MED30 (Mediator of RNA polymerase II transcription subunit 30), Gallus gallus

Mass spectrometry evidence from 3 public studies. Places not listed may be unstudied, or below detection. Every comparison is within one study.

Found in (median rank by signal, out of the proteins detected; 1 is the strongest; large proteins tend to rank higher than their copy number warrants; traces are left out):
  DT40 cells	rank 2800 of 5100 (2 studies, 2300 to 3400)
  brain	rank 4100 of 6300 (1 study)

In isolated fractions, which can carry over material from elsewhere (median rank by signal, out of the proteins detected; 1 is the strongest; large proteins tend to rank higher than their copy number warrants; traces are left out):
  DT40 cells, chromatin	rank 900 of 4200 (1 study)